# G3ND27 (Prostaglandin D2 synthase b, tandem duplicate 1) in Gasterosteus aculeatus

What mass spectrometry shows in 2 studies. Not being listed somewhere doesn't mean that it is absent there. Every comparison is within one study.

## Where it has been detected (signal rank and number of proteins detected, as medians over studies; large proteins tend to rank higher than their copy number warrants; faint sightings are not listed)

- body cavity fluid (Gasterosteus aculeatus with Schistocephalus solidus)	no. 26 of 180 (1 study)
- body cavity fluid	no. 24 of 150 (1 study)
- gill	no. 380 of 1200 (1 study)